NMMA

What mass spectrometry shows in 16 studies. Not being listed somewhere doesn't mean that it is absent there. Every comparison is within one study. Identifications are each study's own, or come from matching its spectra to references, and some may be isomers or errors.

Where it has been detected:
breast cancer cell lines (Homo sapiens); 2 studies
kidney cancer cell lines (Homo sapiens); 2 studies
liver cancer cell lines (Homo sapiens); 2 studies
prostate cancer cell lines (Homo sapiens); 2 studies
feces (Homo sapiens); 2 studies
autonomic ganglia cancer cell lines (Homo sapiens); 1 study
biliary tract cancer cell lines (Homo sapiens); 1 study
bone cancer cell lines (Homo sapiens); 1 study
central nervous system cancer cell lines (Homo sapiens); 1 study
endometrium cancer cell lines (Homo sapiens); 1 study
haematopoietic and lymphoid cancer cell lines (Homo sapiens); 1 study
large intestine cancer cell lines (Homo sapiens); 1 study
lung cancer cell lines (Homo sapiens); 1 study
esophagus cancer cell lines (Homo sapiens); 1 study
ovary cancer cell lines (Homo sapiens); 1 study
pancreas cancer cell lines (Homo sapiens); 1 study
pleura cancer cell lines (Homo sapiens); 1 study
salivary gland cancer cell lines (Homo sapiens); 1 study
skin cancer cell lines (Homo sapiens); 1 study
soft tissue cancer cell lines (Homo sapiens); 1 study
stomach cancer cell lines (Homo sapiens); 1 study
thyroid cancer cells (Homo sapiens); 1 study
upper aerodigestive tract cancer cell lines (Homo sapiens); 1 study
urinary tract cancer cells (Homo sapiens); 1 study
AML cell lines (Homo sapiens); 1 study
B-cell ALL cell lines (Homo sapiens); 1 study
B-cell lymphoma cell lines (Homo sapiens); 1 study
CML cell lines (Homo sapiens); 1 study
Ewing sarcoma cell lines (Homo sapiens); 1 study
T-cell ALL cell lines (Homo sapiens); 1 study
T-cell lymphoma cell lines (Homo sapiens); 1 study
bile duct cancer cell lines (Homo sapiens); 1 study
chondrosarcoma cell lines (Homo sapiens); 1 study
colorectal cancer cell lines (Homo sapiens); 1 study
endometrial cancer cell lines (Homo sapiens); 1 study
esophageal cancer cell lines (Homo sapiens); 1 study
giant cell tumor cells (Homo sapiens); 1 study
glioma cells (Homo sapiens); 1 study
other leukemia cell lines (Homo sapiens); 1 study
NSCLC cell lines (Homo sapiens); 1 study
small cell lung cancer cells (Homo sapiens); 1 study
Burkitt lymphoma cell lines (Homo sapiens); 1 study
diffuse large B-cell lymphoma cell lines (Homo sapiens); 1 study
Hodgkin lymphoma cell lines (Homo sapiens); 1 study
medulloblastoma cell lines (Homo sapiens); 1 study
melanoma cell lines (Homo sapiens); 1 study
mesothelioma cell lines (Homo sapiens); 1 study
multiple myeloma cells (Homo sapiens); 1 study
neuroblastoma cell lines (Homo sapiens); 1 study
osteosarcoma cell lines (Homo sapiens); 1 study
ovarian cancer cell lines (Homo sapiens); 1 study
pancreatic cancer cell lines (Homo sapiens); 1 study
thyroid (Homo sapiens); 1 study
blood plasma (Homo sapiens); 1 study
vitreous humor (Homo sapiens); 1 study
cecal contents (Mus musculus); 1 study
hypothalamus (Mus musculus); 1 study
nucleus accumbens (Mus musculus); 1 study
blood plasma (Mus musculus); 1 study
feces (Mus musculus); 1 study
infected red blood cells (Plasmodium falciparum with Homo sapiens); 1 study
blood plasma (Rattus norvegicus); 1 study
hippocampus (Rattus norvegicus); 1 study
cortex (Rattus norvegicus); 1 study
hypothalamus (Rattus norvegicus); 1 study
gastrocnemius muscle (Rattus norvegicus); 1 study
skeletal muscle (vastus lateralis) (Rattus norvegicus); 1 study
heart (Rattus norvegicus); 1 study
kidney (Rattus norvegicus); 1 study
adrenal gland (Rattus norvegicus); 1 study
colon (Rattus norvegicus); 1 study
spleen (Rattus norvegicus); 1 study
ovary (Rattus norvegicus); 1 study
lung (Rattus norvegicus); 1 study
small intestine (Rattus norvegicus); 1 study
liver (Rattus norvegicus); 1 study
brown adipose tissue (Rattus norvegicus); 1 study
white adipose tissue (Rattus norvegicus); 1 study
vena cava (Rattus norvegicus); 1 study
feces (microbial community with Homo sapiens); 1 study

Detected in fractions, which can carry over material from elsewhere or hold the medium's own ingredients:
HT-29 cells, culture medium (Homo sapiens); 1 study
Caco-2 cells, culture medium (Homo sapiens); 1 study
culture medium (Homo sapiens); 1 study
cultured cells, culture medium (Veillonella parvula); 1 study

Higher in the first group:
cecal contents of 129S1/SvImJ mice | metronidazole vs placebo, both on high-fat diet | 3.6x (n=4)
cecal contents of 129S1/SvImJ mice | vancomycin vs placebo, both on high-fat diet | 5.9x (n=4)
cecal contents of C57BL/6J mice | vancomycin vs placebo, both on high-fat diet | 2.7x (n=4)
complete vascular smooth muscle cell growth medium vs complete vascular smooth muscle cell growth medium, not exposed to cells | medium conditioned 24 h by pulmonary artery smooth muscle cells vs fresh growth medium | 1.7x (n=3)
feces of adult male C57BL/6 mice | Altered Schaedler flora colonization vs germ-free | 1.7x (n=6)

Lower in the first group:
cecal contents of 129S1/SvImJ mice | high-fat diet (placebo water) vs chow diet | 2.9x (n=4)
cecal contents of C57BL/6J mice | high-fat diet (placebo water) vs chow diet | 2.1x (n=3)

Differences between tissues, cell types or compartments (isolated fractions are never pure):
Homo sapiens | liver vs pancreas cancer cell lines | 1.5x lower (n=25)